**PPP5D1 – Protein PPP5D1, Homo sapiens**

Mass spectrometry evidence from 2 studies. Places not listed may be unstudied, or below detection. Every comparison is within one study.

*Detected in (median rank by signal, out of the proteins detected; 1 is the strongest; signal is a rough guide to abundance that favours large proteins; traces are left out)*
* MelJuSo cells: rank 2000 of 6700 (1 study)
* KCNR cells: rank 4700 of 8700 (1 study)
* Mast97 cells: rank 4800 of 8700 (1 study)
* MAST109 cells: rank 5200 of 8700 (1 study)
* SH-SY5Y cells: rank 5500 of 8700 (1 study)